**LOC100280478, Xylanase inhibitor protein 1, Zea mays**

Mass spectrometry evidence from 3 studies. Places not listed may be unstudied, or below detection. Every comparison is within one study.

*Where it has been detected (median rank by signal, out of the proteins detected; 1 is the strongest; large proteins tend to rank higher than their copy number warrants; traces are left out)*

root | #850 of 3700 (2 studies, 220 to 1500)
leaf | #810 of 1700 (1 study)

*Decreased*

roots of greenhouse-grown maize plants inoculated with Andropogon virginicus soil rhizobiota | live vs autoclaved Andropogon inoculum, both under ambient moisture | 3.5x (n=3)